== Phospholipids and acylcarnitines in human pluripotent stem cell-derived definitive endoderm ==

Definitive endoderm is the first stage of the differentiation from pluripotent stem cells toward lung progenitors. Here it was produced in vitro from wild-type lines and from lines lacking surfactant protein B (SFTPB). The cells were identified by flow cytometry for CXCR4 and cKit. A commercial targeted kit measured a fixed panel of phosphatidylcholines, lysophosphatidylcholines, sphingomyelins, carnitine and acylcarnitines by flow-injection tandem mass spectrometry.

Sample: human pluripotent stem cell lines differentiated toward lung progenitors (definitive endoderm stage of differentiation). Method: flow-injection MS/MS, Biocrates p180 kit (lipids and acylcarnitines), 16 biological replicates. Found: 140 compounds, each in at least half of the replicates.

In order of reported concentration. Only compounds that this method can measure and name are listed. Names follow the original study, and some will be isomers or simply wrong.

1. PC 34:1
2. PC 36:2
3. PC 32:1
4. PC 32:0
5. PC 34:2
6. SM 34:0;O2
7. PC 36:3
8. PC 36:1
9. PC 30:0
10. SM 36:0;O2
11. PC 38:4
12. PC 38:3
13. PC O-34:1
14. SM 42:1;O2
15. PC 36:4
16. PC 38:5
17. PC 32:2
18. PC 34:3
19. PC O-34:2
20. LPC 14:0
21. PC O-32:1
22. SM 42:0;O2
23. PC O-38:5
24. PC O-36:2
25. PC O-38:4
26. PC O-36:3
27. PC O-36:5
28. PC O-36:4
29. PC 40:4
30. PC O-38:6
31. Carnitine
32. PC O-36:1
33. PC O-32:2
34. PC 40:6
35. PC 38:6
36. SM 36:1;O2
37. PC 40:5
38. PC O-34:0
39. PC 36:5
40. PC O-42:0
41. PC 26:0
42. PC 40:3
43. PC O-34:3
44. PC O-36:0
45. SM 34:1;O2
46. PC O-40:4
47. PC O-40:5
48. PC 36:0
49. CAR 5:0;OH or CAR 4:0;DC;Me
50. PC O-38:2
51. PC O-30:0
52. PC O-40:6
53. CAR 16:0;OH
54. PC O-42:5
55. PC 28:1
56. PC 38:0
57. LPC 16:0
58. PC 32:3
59. PC 34:4
60. PC 42:6
61. PC 40:1
62. PC O-38:0
63. PC O-30:1
64. LPC 18:0
65. PC O-38:1
66. CAR 5:0
67. CAR 8:0
68. LPC 18:1
69. CAR 5:1
70. SM 34:1;O3 [found in 15 of 16]
71. CAR 12:0
72. PC 40:2
73. CAR 5:0;DC;Me
74. LPC 20:3
75. LPC 28:0
76. CAR 12:0;DC
77. PC 42:5
78. PC O-42:1
79. LPC 26:0
80. CAR 16:1
81. CAR 10:2
82. PC 36:6
83. CAR 14:0
84. CAR 16:1;OH
85. LPC 28:1
86. CAR 10:0
87. CAR 18:1
88. CAR 16:0
89. PC O-40:2
90. PC O-40:1
91. PC 42:4
92. CAR 7:0;DC
93. LPC 20:4
94. CAR 16:2
95. SM 40:1;O3
96. LPC 24:0
97. CAR 5:0;DC or CAR 6:0;OH
98. SM 38:2;O2 [found in 13 of 16]
99. PC 30:2
100. CAR 16:2;OH
101. CAR 18:0
102. PC O-44:5
103. CAR 14:1;OH
104. CAR 2:0
105. LPC 16:1
106. SM 32:1;O3
107. CAR 12:1
108. CAR 18:1;OH
109. PC O-44:6
110. LPC 18:2
111. CAR 6:0 or CAR 4:1;DC
112. PC O-42:2
113. CAR 6:1
114. CAR 10:1
115. CAR 18:2
116. CAR 5:1;DC
117. PC 38:1 [found in 14 of 16]
118. CAR 9:0
119. LPC 26:1
120. PC 42:2
121. CAR 3:0
122. CAR 14:2
123. CAR 14:2;OH
124. CAR 14:1
125. CAR 4:0
126. PC O-44:4
127. PC 24:0
128. PC 42:0
129. PC O-42:3
130. LPC 17:0
131. PC O-44:3
132. CAR 3:0;OH
133. SM 42:1;O3 [found in 15 of 16]
134. CAR 3:0;O2 or CAR 4:0;O
135. PC O-30:2
136. CAR 4:1
137. PC 42:1
138. CAR 3:1
139. SM 44:1;O2 [found in 10 of 16]
140. SM 44:0;O2 [found in 9 of 16]

Diacyl phosphatidylcholines, led by PC 34:1 and PC 36:2, dominate the list. Acylcarnitines are mostly near the bottom. The replicates are repeated differentiations from a small number of cell lines rather than independent individuals. Cells were stained and sorted in buffer containing fetal bovine serum before pelleting, which could add traces of serum lipids.